**GSDMB (Gasdermin B) in Sus scrofa [A0A287BJU5]**

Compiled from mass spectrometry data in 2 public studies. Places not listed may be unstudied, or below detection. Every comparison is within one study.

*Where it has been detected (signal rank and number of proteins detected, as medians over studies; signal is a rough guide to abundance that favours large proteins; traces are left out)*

- jejunum | no. 180 of 3500 (1 study)
- ileum | no. 340 of 3300 (1 study)
- jejunum | no. 230 of 1300 (1 study)
- duodenum | no. 440 of 3500 (1 study)
- jejunum (Sus scrofa domesticus with Porcine epidemic diarrhea virus) | no. 470 of 1300 (1 study)
- stomach pylorus | no. 820 of 3000 (1 study)
- cecum | no. 900 of 3500 (1 study)
- distal colon | no. 880 of 3200 (1 study)
- proximal colon | no. 980 of 3500 (1 study)

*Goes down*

- PEDV infection vs uninfected control — jejunum of 7-day-old piglets — 2.5× (n=7)

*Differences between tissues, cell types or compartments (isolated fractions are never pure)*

- jejunum vs proximal colon — gastrointestinal mucus of adult pig — 1.6× higher (n=3)